# Dmel\CG13044 (LP19160p) in Drosophila melanogaster

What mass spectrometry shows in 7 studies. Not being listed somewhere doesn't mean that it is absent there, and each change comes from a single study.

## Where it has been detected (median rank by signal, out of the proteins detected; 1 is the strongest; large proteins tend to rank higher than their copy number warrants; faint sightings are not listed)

* trachea  no. 220 of 700 (1 study)
* head  no. 1200 of 4600 (2 studies, 750 to 1800)
* female reproductive tract  no. 1000 of 1700 (1 study)
* testis  no. 2300 of 5700 (1 study)

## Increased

* Lsp2 RNAi vs lacZ RNAi control — adult female Drosophila melanogaster at day 4 — 2.4x (n=6)

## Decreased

* salm knockdown vs wild type — indirect flight muscles of adult Drosophila melanogaster — 1.8x (n=2)